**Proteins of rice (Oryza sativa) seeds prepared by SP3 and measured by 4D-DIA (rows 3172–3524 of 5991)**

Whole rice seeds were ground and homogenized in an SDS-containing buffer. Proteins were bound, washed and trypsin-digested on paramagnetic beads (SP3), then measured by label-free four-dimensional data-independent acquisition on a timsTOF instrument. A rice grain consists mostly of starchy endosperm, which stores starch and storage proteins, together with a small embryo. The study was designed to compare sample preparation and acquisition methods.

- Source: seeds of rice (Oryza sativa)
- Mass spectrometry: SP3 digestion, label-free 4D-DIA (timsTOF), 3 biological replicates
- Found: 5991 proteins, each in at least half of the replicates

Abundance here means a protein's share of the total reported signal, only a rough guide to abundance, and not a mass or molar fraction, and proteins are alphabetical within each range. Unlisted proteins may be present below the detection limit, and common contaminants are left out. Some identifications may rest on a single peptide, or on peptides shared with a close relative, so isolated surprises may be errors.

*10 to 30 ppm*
Symbol	Name
4CLL4	4-coumarate--CoA ligase-like 4
ABP1	Auxin-binding protein
AGO18	Protein argonaute 18
AGO2	Protein argonaute 2
AOC	Allene oxide cyclase, chloroplastic
AOX1B/AOX1C	Ubiquinol oxidase 1b, mitochondrial
APX1	L-ascorbate peroxidase 1, cytosolic
APX5	Probable L-ascorbate peroxidase 5, chloroplastic
APX6	Probable L-ascorbate peroxidase 6, chloroplastic/mitochondrial
ASB1	Anthranilate synthase beta subunit 1, chloroplastic
B1157F09.14	ABC transporter C family member 13
B1377B10.19	Translational activator
BASS5	Probable sodium/metabolite cotransporter BASS5, chloroplastic
BGLU18	Beta-glucosidase 18
BGLU22	Beta-glucosidase 22
BP-73	SAP-like protein BP-73
CBL2	Calcineurin B-like protein 2
CEBIP	Chitin elicitor-binding protein
CESA8	Probable cellulose synthase A catalytic subunit 8 [UDP-forming]
Cht1	Chitinase 1
Cht8	Chitinase 8
CPK13	Calcium-dependent protein kinase 13
DTM1	Signal peptidase complex-like protein DTM1
G1L9	Protein G1-like9
GRF11	Growth-regulating factor 11
HRD1	ERAD-associated E3 ubiquitin-protein ligase HRD1
HSP22.3	22.3 kDa class VI heat shock protein
HSP26.7	26.7 kDa heat shock protein, chloroplastic
HXK4	Hexokinase-4, chloroplastic
ICL	Isocitrate lyase
LOC_Os03g03290	Os03g0124300 protein
LOC_Os03g29350	von Willebrand factor type A domain containing protein, expressed
LOC_Os03g49420	HEAT repeat family protein, expressed
LOC_Os11g13890	Chlorophyll a-b binding protein, chloroplastic
LOC_Os11g19810	PWWP domain containing protein, expressed
LOC_Os11g47320	Expressed protein
LOC_Os12g07250	Cytochrome b5 heme-binding domain-containing protein
LOC_Os12g18900	cysteine desulfurase
LOC_Os12g31380	Translation initiation factor eIF2B subunit alpha
LOGL1	Probable cytokinin riboside 5'-monophosphate phosphoribohydrolase LOGL1
MGD1	Probable monogalactosyldiacylglycerol synthase 1, chloroplastic
MOCS2	Molybdopterin synthase catalytic subunit
MTP1	Metal tolerance protein 1
nad4	NADH-ubiquinone oxidoreductase chain 4
NMCP1B	Nuclear matrix constituent protein 1b
OJ1003_F04.39-1	Exocyst subunit Exo70 family protein
OJ1017C11.7	Squalene monooxygenase
OJ1125_C01.14-1	Os08g0554000 protein
OJ1191_G08.29-1	Delta-12 oleate desaturase
OJ1634_B10.107	Os07g0599000 protein
OJ1634_H04.108	Os07g0462700 protein
OJ1715_A07.14	Ras-related protein
OJ1792_D02.5-1	Leucine-rich repeat-like protein
Os01g0108200	Prolyl endopeptidase
Os01g0110400	Acetoacetyl-coenzyme A thiolase
Os01g0111100	Peptidyl-prolyl cis-trans isomerase
Os01g0111200	Os01g0111200 protein
Os01g0178200	Os01g0178200 protein
Os01g0184800	Os01g0184800 protein
Os01g0205900	Peroxidase
Os01g0235300	Os01g0235300 protein
Os01g0235700	Transcription factor
Os01g0239100	DnaJ-like protein
Os01g0269000	hydroxymethylglutaryl-CoA lyase
Os01g0290100	Putative L-cysteine desulfhydrase 1
Os01g0317800	Os01g0317800 protein
Os01g0335700	Os01g0335700 protein
Os01g0338000	Os01g0338000 protein
Os01g0507300	Integral membrane protein-like
Os01g0679600	Os01g0679600 protein
Os01g0695300	Farnesyl-pyrophosphate synthetase fps2
Os01g0708600	Trafficking protein particle complex subunit
Os01g0711400	Glycine cleavage system P protein
Os01g0725600	BNR repeat domain protein-like
Os01g0769700	Os01g0769700 protein
Os01g0778800	Os01g0778800 protein
Os01g0788200	NTF2-related export protein
Os01g0805800	DNA-directed RNA polymerase II 23K chain
Os01g0833200	Homoserine dehydrogenase-like
Os01g0839700	E2 ubiquitin-conjugating enzyme
Os01g0843300	Mitochondrial Rho GTPase
Os01g0859200	Hydrolase
Os01g0910900	Os01g0910900 protein
Os01g0915200	Cysteine proteinase inhibitor 4
Os01g0936800	Os01g0936800 protein
Os01g0963400	Thioredoxin Y, chloroplastic
Os02g0106800	Os02g0106800 protein
Os02g0126800	Golgi SNAP receptor complex member 1
Os02g0177500	Sm protein F
Os02g0184900	Cytochrome P450
Os02g0185200	Cytochrome P450
Os02g0186500	Os02g0186500 protein
Os02g0202300	Os02g0202300 protein
Os02g0245100	Peroxin-7
Os02g0300700	Eukaryotic translation initiation factor 4C
Os02g0307000	Guanylate binding protein
Os02g0315400	Dentritic cell 2 protein<DC2 protein
Os02g0600400	Glucose-6-phosphate 1-dehydrogenase
Os02g0612800	Os02g0612800 protein
Os02g0642300	Probable ascorbate-specific transmembrane electron transporter 1
Os02g0668400	Os02g0668400 protein
Os02g0678400	Os02g0678400 protein
Os02g0684300	Os02g0684300 protein
Os02g0725600	tRNA (guanine(9)-N(1))-methyltransferase
Os02g0736500	Nicastrin
Os02g0758100	Os02g0758100 protein
Os02g0761200	Armadillo/beta-catenin repeat protein-like
Os02g0788500	Os02g0788500 protein
Os02g0792900	Os02g0792900 protein
Os02g0805200	Proliferating cell nuclear antigen
Os02g0813300	F-box family protein-like
Os03g0117300	Beta-glucanase
Os03g0126900	Os03g0126900 protein
Os03g0129900	NADH dehydrogenase [ubiquinone] 1 beta subcomplex subunit 7
Os03g0151600	Os03g0151600 protein
Os03g0225500	Os03g0225500 protein
Os03g0249300	Os03g0249300 protein
Os03g0252800	Long chain base biosynthesis protein 1a
Os03g0275500	Os03g0275500 protein
Os03g0306900	Os03g0306900 protein
Os03g0323800	Os03g0323800 protein
Os03g0332900	Os03g0332900 protein
Os03g0336500	Os03g0336500 protein
Os03g0339100	Os03g0339100 protein
Os03g0370400	Os03g0370400 protein
Os03g0448600	Mitotic checkpoint protein
Os03g0670200	GPI mannosyltransferase 1
Os03g0706900	RING-HC protein 1
Os03g0708600	DEAD-box ATP-dependent RNA helicase 21
Os03g0713600	Os03g0713600 protein
Os03g0729100	Os03g0729100 protein
Os03g0755000	non-specific serine/threonine protein kinase
Os03g0755700	Os03g0755700 protein
Os03g0825400	Mitochondrial import inner membrane translocase subunit
Os03g0832200	Calreticulin
Os03g0852900	Cleavage and polyadenylation specifity factor
Os04g0206700	Glycosyltransferase
Os04g0252200	Probable cleavage and polyadenylation specificity factor subunit 1
Os04g0276600	Os04g0276600 protein
Os04g0436100	OSJNBa0006B20.3 protein
Os04g0476600	Os04g0476600 protein
Os04g0496800	Mitochondrial proton/calcium exchanger protein
Os04g0497600	OSJNBa0067K08.18 protein
Os04g0553000	Os04g0553000 protein
Os04g0560400	Putative alpha-L-fucosidase 1
Os04g0578700	Os04g0578700 protein
Os04g0659500	Probable protein phosphatase 2C 45
Os04g0685200	Os04g0685200 protein
Os04g0689000	Peroxidase
Os05g0103500	Os05g0103500 protein
Os05g0129900	Os05g0129900 protein
Os05g0182500	Os05g0182500 protein
Os05g0384600	Os05g0384600 protein
Os05g0432500	Os05g0432500 protein
Os05g0455800	Protein YIP
Os05g0543400	Farnesyl pyrophosphate synthase
Os05g0577800	Os05g0577800 protein
Os05g0579000	Os05g0579000 protein
Os05g0586500	Amino acid transporter family II
Os05g0587100	Probable protein phosphatase 2C 52
Os05g0592500	Os05g0592500 protein
Os05g0593800	non-specific serine/threonine protein kinase
Os06g0128300	Os06g0128300 protein
Os06g0130800	Histone H1
Os06g0196300	Peroxiredoxin Q, chloroplastic
Os06g0214850	Os06g0214850 protein
Os06g0236900	tRNA (guanine-N(7)-)-methyltransferase
Os06g0300300	Vesicle transport protein
Os06g0326500	Mitochondrial glycoprotein-like
Os06g0332400	Os06g0332400 protein
Os06g0538200	Os06g0538200 protein
Os06g0597600	Os06g0597600 protein
Os06g0607100	Os06g0607100 protein
Os06g0609600	Calcium-binding EF hand-like protein
Os06g0709000	Arogenate dehydrogenase isoform 2
Os06g0715600	BRISC and BRCA1-A complex member 2
Os07g0274800	Serine/threonine protein phosphatase 2A regulatory subunit
Os07g0281700	Putative aldehyde oxidase-like protein
Os07g0571600	Chalcone--flavanone isomerase
Os07g0643800	Dirigent protein
Os08g0156600	Os08g0156600 protein
Os08g0178700	Diacylglycerol kinase
Os08g0192900	Nucleolin 1
Os08g0266600	Nucleoporin Nup43
Os08g0434100	Os08g0434100 protein
Os08g0447300	Os08g0447300 protein
Os08g0465700	Cyt-P450 monooxygenase
Os08g0471900	Os08g0471900 protein
Os08g0490600	Os08g0490600 protein
Os08g0496900	Transmembrane 9 superfamily member
Os08g0513300	Os08g0513300 protein
Os08g0532400	Nodulin-related protein-like
Os08g0543900	Os08g0543900 protein
Os08g0556200	7,8-dihydroneopterin aldolase
Os08g0557400	acid phosphatase
Os08g0566000	Os08g0566000 protein
Os09g0135400	Os09g0135400 protein
Os09g0311600	Os09g0311600 protein
Os09g0314300	Os09g0314300 protein
Os09g0424600	Nucleotidase-like protein
Os09g0446200	Os09g0446200 protein
Os09g0461800	Os09g0461800 protein
Os09g0462200	Os09g0462200 protein
Os09g0467100	phosphoribosylaminoimidazolesuccinocarboxamide synthase
Os09g0471100	Peroxidase
Os09g0481200	Photosystem I reaction center subunit V, chloroplastic
Os09g0494200	chitinase
Os09g0509000	Os09g0509000 protein
Os09g0569200	Beta-amylase
Os09g0571400	Peptidyl-prolyl cis-trans isomerase
Os10g0104500	Os10g0104500 protein
Os10g0377400	Os10g0377400 protein
Os10g0415800	Acylamino-acid-releasing enzyme 2
Os10g0442400	Glycosyltransferase
Os10g0464100	Os10g0464100 protein
Os10g0470900	Os10g0470900 protein
Os10g0497800	Os10g0497800 protein
Os10g0510400	Methyltransferase
Os10g0563000	Os10g0563000 protein
Os10g0577000	Os10g0577000 protein
Os11g0250000	Os11g0250000 protein
Os11g0588300	Os11g0588300 protein
Os11g0599200	Glycosyltransferase
Os11g0602200	Os11g0602200 protein
Os12g0149800	Protein BUD31 homolog 3
Os12g0164600	Os12g0164600 protein
Os12g0171200	Os12g0171200 protein
Os12g0172500	Os12g0172500 protein
Os12g0174700	Dirigent protein
Os12g0189500	indole-3-pyruvate monooxygenase
Os12g0192500	Probable thiamine biosynthetic bifunctional enzyme, chloroplastic
Os12g0277400	RING-type E3 ubiquitin transferase
Os12g0288801	Os12g0288801 protein
Os12g0405700	Os12g0405700 protein
Os12g0438000/Os07g0545300	Probable histone H2A.7
Os12g0456200	Os12g0456200 protein
Os12g0479900	Os12g0479900 protein
Os12g0500700	Os12g0500700 protein
Os12g0506700	Os12g0506700 protein
Os12g0552500	Os12g0552500 protein
OSJNBa0012K14.14	Mec-8
OSJNBa0029C15.26	Uncharacterized protein
OSJNBa0052F07.24	Histone-like protein
OSJNBa0056L09.27	methylcrotonoyl-CoA carboxylase
OSJNBa0069P02.11-1	Trafficking protein particle complex 6B
OSJNBa0073L04.5	OSJNBa0073L04.5 protein
OSJNBa0076I16.25-1	DUF1618 domain-containing protein
OSJNBa0095C06.7	Uncharacterized protein
OSJNBb0012E24.4	OSJNBb0012E24.4 protein
OSJNBb0016H12.28	DUF7798 domain-containing protein
OSJNBb0024N19.16	Os03g0685900 protein
OSJNBb0034B12.13	Reticulon-like protein
OSJNBb0042G06.4	Pattern formation protein GNOM
OSJNBb0060M15.2	sulfate adenylyltransferase
OSJNBb0072N21.10	Glycerol-3-phosphate dehydrogenase
OSJNBb0093E13.11	AP complex subunit sigma
OSJNBb0093E13.3	Cell differentiation protein
OsJ_00368	E3 ubiquitin-protein ligase
OsJ_01907	Uncharacterized protein
OsJ_02226	Zinc protease PQQL-like
OsJ_02894	Pyruvate kinase
OsJ_03171	Uncharacterized protein
OsJ_03216	Uncharacterized protein
OsJ_04120	Nucleoporin NSP1-like C-terminal domain-containing protein
OsJ_04395	Calreticulin
OsJ_04415	Uncharacterized protein
OsJ_04480	VWFA domain-containing protein
OsJ_05021	Protein transport protein sec16
OsJ_05049	Cytochrome P450
OsJ_05131	UTP--glucose-1-phosphate uridylyltransferase
OsJ_05390	FAD/NAD(P)-binding domain-containing protein
OsJ_08094	CYTH domain-containing protein
OsJ_09163	Uncharacterized protein
OsJ_09704	Uncharacterized protein
OsJ_10394	Protein kinase domain-containing protein
OsJ_10639	Association with the SNF1 complex (ASC) domain-containing protein
OsJ_10898	Alpha-N-acetylglucosaminidase
OsJ_11186	beta-ketoacyl-[acyl-carrier-protein] synthase I
OsJ_12273	PH domain-containing protein
OsJ_12315	1-phosphatidylinositol 4-kinase
OsJ_12608	Cytochrome b5 heme-binding domain-containing protein
OsJ_12695	Uncharacterized protein
OsJ_13970	DUF8003 domain-containing protein
OsJ_14236	Peptidase C1A papain C-terminal domain-containing protein
OsJ_16589	Lunapark domain-containing protein
OsJ_17309	rRNA 2'-O-methyltransferase fibrillarin
OsJ_18217	Uncharacterized protein
OsJ_18495	Peptide-methionine (R)-S-oxide reductase
OsJ_18826	phosphatidate phosphatase
OsJ_20522	GBF-interacting protein 1 N-terminal domain-containing protein
OsJ_20670	HVA22-like protein
OsJ_20703	fructokinase
OsJ_21501	Uncharacterized protein
OsJ_21920	Uncharacterized protein
OsJ_22734	1,3-beta-glucan synthase
OsJ_25435	Peptidase A1 domain-containing protein
OsJ_25720	Uncharacterized protein
OsJ_29345	TRIP4/RQT4 C2HC5-type zinc finger domain-containing protein
OsJ_30024	HotDog ACOT-type domain-containing protein
OsJ_30127	Uncharacterized protein
OsJ_30377	Arogenate dehydratase
OsJ_30844	Maspardin
OsJ_31562	non-specific serine/threonine protein kinase
OsJ_31672	Uncharacterized protein
OsJ_32103	MSP domain-containing protein
OsJ_32316	protein-serine/threonine phosphatase
OsJ_33052	Uncharacterized protein
OsJ_33880	GPI transamidase component PIG-T
OsJ_34095	No exine formation 1
OsJ_34153	Xaa-Pro aminopeptidase P
OsJ_34675	Uncharacterized protein
OsJ_34834	Chitinase III C10923-rice
OsJ_35057	Uncharacterized protein
OsJ_35656	C2H2-type domain-containing protein
OsPCS2	glutathione gamma-glutamylcysteinyltransferase
P0003H08.14-1	Hexosyltransferase
P0007F06.13	1,3-beta-glucan synthase
P0009G03.2-1	Os01g0150000 protein
P0020E09.22-1	E3 ubiquitin-protein ligase listerin
P0047B07.116	Carboxypeptidase
P0104B02.44	Storekeeper protein
P0434A03.107	Mannose-P-dolichol utilization defect 1 protein homolog
P0450B04.3-1	Cytochrome P450 71C4
P0462H08.25	Uncharacterized protein
P0479C12.25-1	Trehalose 6-phosphate phosphatase
P0504D03.30-1	Trafficking protein particle complex subunit
P0506B12.43-1	RuvB-like helicase
P0519E12.113	29 kDa ribonucleoprotein A, chloroplast
P0538C01.23	MutT/nudix protein-like
P0596H10.38-1	GHMP kinase-like
P0666G10.103	MtN19
P58B	DnaJ protein P58IPK homolog B
PEX11-1	Peroxisomal membrane protein 11-1
PEX11-3	Peroxisomal membrane protein 11-3
Pizh_6	AF-4 domain containing protein-like protein
PLD2	Phospholipase D alpha 2
PNP2	Polyribonucleotide nucleotidyltransferase 2, mitochondrial
PPT2	Phosphoenolpyruvate/phosphate translocator 2, chloroplastic
psbD	Photosystem II D2 protein
PYL9	Abscisic acid receptor PYL9
RAPTOR2	Regulatory-associated protein of TOR 2
RPS15	Small ribosomal subunit protein uS19
SAPK9	Serine/threonine-protein kinase SAPK9
SCAMP5	Secretory carrier-associated membrane protein 5
SERK4	LRR receptor kinase SERK2
Smt1-1	Cycloartenol-C-24-methyltransferase 1
SNAP32	SNAP25 homologous protein SNAP32
SPP1	Probable sucrose-phosphatase 1
SPP3	Probable sucrose-phosphatase 3
UEL-3	Probable UDP-arabinose 4-epimerase 3
UGE-3	UDP-glucose 4-epimerase 3
VLN3	Villin-3
XAT3	Alpha-1,3-arabinosyltransferase XAT3